## Protein content of human NCI-H2030 lung cancer cells [1-219 of 7905]

Whole-cell proteome of the human lung cancer cell line NCI-H2030, measured in a panel of cancer cell lines. The study profiled this panel to compare levels of CDS1 and CDS2, two enzymes that convert phosphatidic acid into CDP-diacylglycerol, the precursor of phosphatidylinositol and cardiolipin. NCI-H2030 is one of the lines used to model cancers with little CDS1, which depend on CDS2 to survive.

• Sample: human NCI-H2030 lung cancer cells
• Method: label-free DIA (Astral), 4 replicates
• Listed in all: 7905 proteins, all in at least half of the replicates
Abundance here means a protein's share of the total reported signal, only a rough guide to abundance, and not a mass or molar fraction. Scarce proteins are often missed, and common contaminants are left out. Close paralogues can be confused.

| symbol | description | abundance (ppm) |
| --- | --- | --- |
| EEF1A2/EEF1A1P5/EEF1A1 | Elongation factor 1-alpha 2 | 13000 |
| GAPDH | Glyceraldehyde-3-phosphate dehydrogenase | 13000 |
| EEF1A1P5/EEF1A1 | Putative elongation factor 1-alpha-like 3 | 12000 |
| VIM | Vimentin | 11000 |
| ACTB/ACTG1 | Actin, cytoplasmic 1 | 10000 |
| H1-6/H1-2/H1-3/… | Histone H1t | 8400 |
| PFN1 | Profilin-1 | 8100 |
| HSP90AA1 | Heat shock protein HSP 90-alpha | 7900 |
| ALDOA | Fructose-bisphosphate aldolase A | 7800 |
| NPM1 | Nucleophosmin | 7800 |
| ENO1 | Alpha-enolase | 7600 |
| H4C1 | Histone H4 | 7200 |
| HSP90AB1 | Heat shock protein HSP 90-beta | 6800 |
| UBA52/RPS27A/UBB/… | Ubiquitin-ribosomal protein eL40 fusion protein | 6800 |
| H1-2/H1-3/H1-4 | Histone H1.2 | 6300 |
| TUBA1C/TUBA1A | Tubulin alpha-1C chain | 5800 |
| TPI1 | Triosephosphate isomerase | 5400 |
| PGK1 | Phosphoglycerate kinase 1 | 4900 |
| TXN | Thioredoxin | 4800 |
| HNRNPA2B1 | Heterogeneous nuclear ribonucleoproteins A2/B1 | 4700 |
| HSPE1 | 10 kDa heat shock protein, mitochondrial | 4300 |
| PRDX1 | Peroxiredoxin-1 | 4300 |
| H2AC11/H2AC12/H2AC14/… | Histone H2A type 1 | 4300 |
| EEF2 | Elongation factor 2 | 4300 |
| HSPA8 | Heat shock cognate 71 kDa protein | 4100 |
| H3-7/H3-4/H3-3A/… | Histone H3-7 | 4100 |
| MIF | Macrophage migration inhibitory factor | 4000 |
| LDHB | L-lactate dehydrogenase B chain | 3700 |
| HSPD1 | 60 kDa heat shock protein, mitochondrial | 3500 |
| ANXA2/ANXA2P2 | Annexin A2 | 3400 |
| RPL31 | Large ribosomal subunit protein eL31 | 3300 |
| CRIP1 | Cysteine-rich protein 1 | 3100 |
| TUBA4A | Tubulin alpha-4A chain | 3100 |
| PKM | Pyruvate kinase PKM | 2900 |
| PPIA | Peptidyl-prolyl cis-trans isomerase A | 2900 |
| CSE1L | Exportin-2 | 2900 |
| TKT | Transketolase | 2800 |
| ANXA1 | Annexin A1 | 2800 |
| LGALS1 | Galectin-1 | 2800 |
| AHCY | Adenosylhomocysteinase | 2800 |
| ACTN1 | Alpha-actinin-1 | 2700 |
| HNRNPA1/HNRNPA1L2 | Heterogeneous nuclear ribonucleoprotein A1 | 2700 |
| RPSA/RPSA2 | Small ribosomal subunit protein uS2 | 2700 |
| RPS20 | Small ribosomal subunit protein uS10 | 2600 |
| TUBB | Tubulin beta chain | 2600 |
| YWHAZ | 14-3-3 protein zeta/delta | 2600 |
| HMGA1 | High mobility group protein HMG-I/HMG-Y | 2600 |
| RPS25 | Small ribosomal subunit protein eS25 | 2500 |
| RPL19 | Large ribosomal subunit protein eL19 | 2500 |
| CFL1 | Cofilin-1 | 2500 |
| HMGB1/HMGB1P1 | High mobility group protein B1 | 2400 |
| RPS4X | Small ribosomal subunit protein eS4, X isoform | 2400 |
| RPL7A | Large ribosomal subunit protein eL8 | 2400 |
| NCL | Nucleolin | 2300 |
| RPS19 | Small ribosomal subunit protein eS19 | 2300 |
| TAGLN2 | Transgelin-2 | 2300 |
| YWHAB | 14-3-3 protein beta/alpha | 2300 |
| PPIB | Peptidyl-prolyl cis-trans isomerase B | 2300 |
| ATP5F1A | ATP synthase F(1) complex subunit alpha, mitochondrial | 2300 |
| HSPA1L/HSPA1A/HSPA1B | Heat shock 70 kDa protein 1-like | 2300 |
| TPM3 | Tropomyosin alpha-3 chain | 2200 |
| PTMA | Prothymosin alpha | 2200 |
| RPL21 | Large ribosomal subunit protein eL21 | 2200 |
| MDH2 | Malate dehydrogenase, mitochondrial | 2200 |
| HNRNPA3 | Heterogeneous nuclear ribonucleoprotein A3 | 2200 |
| BLVRB | Flavin reductase (NADPH) | 2100 |
| RPL7 | Large ribosomal subunit protein uL30 | 2100 |
| RPS3 | Small ribosomal subunit protein uS3 | 2100 |
| RPS9 | Small ribosomal subunit protein uS4 | 2100 |
| RPS3A | Small ribosomal subunit protein eS1 | 2100 |
| LDHA | L-lactate dehydrogenase A chain | 2100 |
| ANXA5 | Annexin A5 | 2000 |
| MDH1 | Malate dehydrogenase, cytoplasmic | 2000 |
| ATP5F1B | ATP synthase F(1) complex subunit beta, mitochondrial | 2000 |
| RPL13 | Large ribosomal subunit protein eL13 | 2000 |
| RAN | GTP-binding nuclear protein Ran | 2000 |
| RPL4 | Large ribosomal subunit protein uL4 | 2000 |
| PRDX2 | Peroxiredoxin-2 | 2000 |
| RPS18 | Small ribosomal subunit protein uS13 | 2000 |
| CHMP1B | Charged multivesicular body protein 1b | 1900 |
| CCT8 | T-complex protein 1 subunit theta | 1900 |
| HNRNPU | Heterogeneous nuclear ribonucleoprotein U | 1900 |
| RPS14 | Small ribosomal subunit protein uS11 | 1900 |
| TPM4 | Tropomyosin alpha-4 chain | 1900 |
| RPL6 | Large ribosomal subunit protein eL6 | 1900 |
| RPS13 | Small ribosomal subunit protein uS15 | 1900 |
| HNRNPK | Heterogeneous nuclear ribonucleoprotein K | 1800 |
| RPS2 | Small ribosomal subunit protein uS5 | 1800 |
| HNRNPM | Heterogeneous nuclear ribonucleoprotein M | 1800 |
| RPL34 | Large ribosomal subunit protein eL34 | 1800 |
| HSPA1A/HSPA1B | Heat shock 70 kDa protein 1A | 1800 |
| RPS15A | Small ribosomal subunit protein uS8 | 1800 |
| EEF1G | Elongation factor 1-gamma | 1800 |
| VDAC1 | Non-selective voltage-gated ion channel VDAC1 | 1800 |
| MSN | Moesin | 1700 |
| YWHAE | 14-3-3 protein epsilon | 1700 |
| RPS7 | Small ribosomal subunit protein eS7 | 1700 |
| RPS23 | Small ribosomal subunit protein uS12 | 1700 |
| P4HB | Protein disulfide-isomerase | 1700 |
| EIF5A2/EIF5A/EIF5AL1 | Eukaryotic translation initiation factor 5A-2 | 1700 |
| RPL23A | Large ribosomal subunit protein uL23 | 1700 |
| RPL10A | Large ribosomal subunit protein uL1 | 1700 |
| RPL18 | Large ribosomal subunit protein eL18 | 1700 |
| HSPA9 | Stress-70 protein, mitochondrial | 1600 |
| RPS27/RPS27L | Small ribosomal subunit protein eS27 | 1600 |
| RPS6 | Small ribosomal subunit protein eS6 | 1600 |
| GPI | Glucose-6-phosphate isomerase | 1600 |
| RPL18A | Large ribosomal subunit protein eL20 | 1600 |
| RPL11 | Large ribosomal subunit protein uL5 | 1600 |
| HSPA5 | Endoplasmic reticulum chaperone BiP | 1600 |
| PGD | 6-phosphogluconate dehydrogenase, decarboxylating | 1600 |
| EIF5A/EIF5AL1 | Eukaryotic translation initiation factor 5A-1 | 1600 |
| MARCKS | Myristoylated alanine-rich C-kinase substrate | 1600 |
| RPL23 | Large ribosomal subunit protein uL14 | 1600 |
| RPLP0/RPLP0P6 | Large ribosomal subunit protein uL10 | 1500 |
| CCT4 | T-complex protein 1 subunit delta | 1500 |
| CCT5 | T-complex protein 1 subunit epsilon | 1500 |
| RPL30 | Large ribosomal subunit protein eL30 | 1500 |
| PDIA3 | Protein disulfide-isomerase A3 | 1500 |
| RPL27 | Large ribosomal subunit protein eL27 | 1500 |
| RHOA/RHOC | Transforming protein RhoA | 1500 |
| RPL12 | Large ribosomal subunit protein uL11 | 1500 |
| SUB1 | Activated RNA polymerase II transcriptional coactivator p15 | 1500 |
| H2AC21 | Histone H2A type 2-B | 1500 |
| RPS28 | Small ribosomal subunit protein eS28 | 1500 |
| H2AZ1/H2AZ2 | Histone H2A.Z | 1400 |
| RPL24 | Large ribosomal subunit protein eL24 | 1400 |
| ARHGDIA | Rho GDP-dissociation inhibitor 1 | 1400 |
| CALR | Calreticulin | 1400 |
| RPL35 | Large ribosomal subunit protein uL29 | 1400 |
| RPL17 | Large ribosomal subunit protein uL22 | 1400 |
| RPL22 | Large ribosomal subunit protein eL22 | 1400 |
| CLIC1 | Chloride intracellular channel protein 1 | 1400 |
| RPL3 | Large ribosomal subunit protein uL3 | 1400 |
| RPLP2 | Large ribosomal subunit protein P2 | 1400 |
| RACK1 | Small ribosomal subunit protein RACK1 | 1400 |
| RPL5 | Large ribosomal subunit protein uL18 | 1400 |
| ABCB6 | ATP-binding cassette sub-family B member 6 | 1300 |
| RPL28 | Large ribosomal subunit protein eL28 | 1300 |
| RPS11 | Small ribosomal subunit protein uS17 | 1300 |
| ALYREF | THO complex subunit 4 | 1300 |
| NONO | Non-POU domain-containing octamer-binding protein | 1300 |
| GSTP1 | Glutathione S-transferase P | 1300 |
| RPL14 | Large ribosomal subunit protein eL14 | 1300 |
| EIF4A1 | Eukaryotic initiation factor 4A-I | 1300 |
| RPS8 | Small ribosomal subunit protein eS8 | 1300 |
| PHB2 | Prohibitin-2 | 1300 |
| CCT2 | T-complex protein 1 subunit beta | 1300 |
| HSPB1 | Heat shock protein beta-1 | 1300 |
| RPL15 | Large ribosomal subunit protein eL15 | 1300 |
| HNRNPL | Heterogeneous nuclear ribonucleoprotein L | 1300 |
| PTMS | Parathymosin | 1300 |
| SNRPGP15/SNRPG | Putative small nuclear ribonucleoprotein G-like protein 15 | 1200 |
| IQGAP1 | Ras GTPase-activating-like protein IQGAP1 | 1200 |
| NME2/NME2P1 | Nucleoside diphosphate kinase B | 1200 |
| PGAM1 | Phosphoglycerate mutase 1 | 1200 |
| TUFM | Elongation factor Tu, mitochondrial | 1200 |
| APEX1 | DNA repair nuclease/redox regulator APEX1 | 1200 |
| XRCC6 | X-ray repair cross-complementing protein 6 | 1200 |
| GOT2 | Aspartate aminotransferase, mitochondrial | 1200 |
| GDI2 | Rab GDP dissociation inhibitor beta | 1200 |
| RPL29 | Large ribosomal subunit protein eL29 | 1200 |
| RPL8 | Large ribosomal subunit protein uL2 | 1100 |
| RPL36AL/RPL36A | Ribosomal protein eL42-like | 1100 |
| TUBB4B | Tubulin beta-4B chain | 1100 |
| FAU | Ubiquitin-like FUBI-ribosomal protein eS30 fusion protein | 1100 |
| AKR1B1 | Aldo-keto reductase family 1 member B1 | 1100 |
| NAP1L1 | Nucleosome assembly protein 1-like 1 | 1100 |
| MAPRE1 | Microtubule-associated protein RP/EB family member 1 | 1100 |
| FSCN1 | Fascin | 1100 |
| PRDX6 | Peroxiredoxin-6 | 1100 |
| RPL13A | Large ribosomal subunit protein uL13 | 1100 |
| COTL1 | Coactosin-like protein | 1100 |
| PFKP | ATP-dependent 6-phosphofructokinase, platelet type | 1100 |
| PRDX3 | Thioredoxin-dependent peroxide reductase, mitochondrial | 1100 |
| KARS1 | Lysine--tRNA ligase | 1100 |
| LMNA | Prelamin-A/C | 1100 |
| CCT6A | T-complex protein 1 subunit zeta | 1100 |
| SHMT2 | Serine hydroxymethyltransferase, mitochondrial | 1000 |
| PDIA6 | Protein disulfide-isomerase A6 | 1000 |
| RPL26/RPL26L1 | Large ribosomal subunit protein uL24 | 1000 |
| MYOF | Myoferlin | 1000 |
| EEF1B2 | Elongation factor 1-beta | 1000 |
| RPL35A | Large ribosomal subunit protein eL33 | 1000 |
| MTHFD1 | C-1-tetrahydrofolate synthase, cytoplasmic | 1000 |
| VDAC2 | Non-selective voltage-gated ion channel VDAC2 | 1000 |
| PA2G4 | Proliferation-associated protein 2G4 | 1000 |
| CSTB | Cystatin-B | 1000 |
| FLNA | Filamin-A | 1000 |
| FLNB | Filamin-B | 1000 |
| PLEC | Plectin | 1000 |
| TXNRD1 | Thioredoxin reductase 1, cytoplasmic | 1000 |
| C1QBP | Complement component 1 Q subcomponent-binding protein, mitochondrial | 1000 |
| SERBP1 | SERPINE1 mRNA-binding protein 1 | 1000 |
| RANBP1 | Ran-specific GTPase-activating protein | 1000 |
| YWHAQ | 14-3-3 protein theta | 1000 |
| RPS16 | Small ribosomal subunit protein uS9 | 990 |
| PLS3 | Plastin-3 | 980 |
| CAP1 | Adenylyl cyclase-associated protein 1 | 980 |
| NOLC1 | Nucleolar and coiled-body phosphoprotein 1 | 970 |
| RPS12 | Small ribosomal subunit protein eS12 | 970 |
| EZR | Ezrin | 960 |
| MYH9 | Myosin-9 | 960 |
| LASP1 | LIM and SH3 domain protein 1 | 950 |
| HINT1 | Adenosine 5'-monophosphoramidase HINT1 | 940 |
| PSMB5 | Proteasome subunit beta type-5 | 940 |
| EEF1D | Elongation factor 1-delta | 930 |
| WDR1 | WD repeat-containing protein 1 | 930 |
| G6PD | Glucose-6-phosphate 1-dehydrogenase | 920 |
| SFN | 14-3-3 protein sigma | 910 |
| CDC37 | Hsp90 co-chaperone Cdc37 | 900 |
| RAB11B/RAB11A | Ras-related protein Rab-11B | 900 |
| RPS21 | Small ribosomal subunit protein eS21 | 900 |
| PRKCSH | Glucosidase 2 subunit beta | 900 |
| SET/SETSIP | Protein SET | 900 |
| RNF20 | E3 ubiquitin-protein ligase BRE1A | 890 |
| UCHL1 | Ubiquitin carboxyl-terminal hydrolase isozyme L1 | 880 |
| DDX5 | Probable ATP-dependent RNA helicase DDX5 | 880 |
| YWHAG | 14-3-3 protein gamma | 880 |

Glycolytic enzymes (GAPDH, ALDOA, ENO1, TPI1, PGK1), translation elongation factors, histones and chaperones make up most of the top of the list. Vimentin ranks among the most abundant proteins, which fits a mesenchymal-like cell line.